## PA2482 (Probable cytochrome c) in Pseudomonas aeruginosa

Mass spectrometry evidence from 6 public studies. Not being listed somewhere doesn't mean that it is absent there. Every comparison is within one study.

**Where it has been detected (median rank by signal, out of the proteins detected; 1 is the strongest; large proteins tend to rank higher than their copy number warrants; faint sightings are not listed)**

* cultured cells (Pseudomonas aeruginosa with Pseudomonas phage phiKZ) [rank 2000 of 3300 (1 study)]
* cultured cells [rank 1900 of 2900 (6 studies, 920 to 2800)]

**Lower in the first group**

* Pseudomonas aeruginosa clinical isolate LESB58 grown in cation-adjusted Mueller-Hinton broth | piperacillin (4 h) vs untreated 4 h control | 2.9x (n=4)